## Aedes aegypti AaeL_AAEL013536 – 40S ribosomal protein S27a

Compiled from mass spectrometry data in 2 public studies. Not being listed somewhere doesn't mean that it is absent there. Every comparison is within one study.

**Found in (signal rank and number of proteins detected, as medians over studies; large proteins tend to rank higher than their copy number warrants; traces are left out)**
* midgut [#82 of 2900 (1 study)]
* Aag-2 cells [#680 of 1400 (1 study)]
* Aag-2 cells (Aedes aegypti with Chikungunya virus) [#700 of 1300 (1 study)]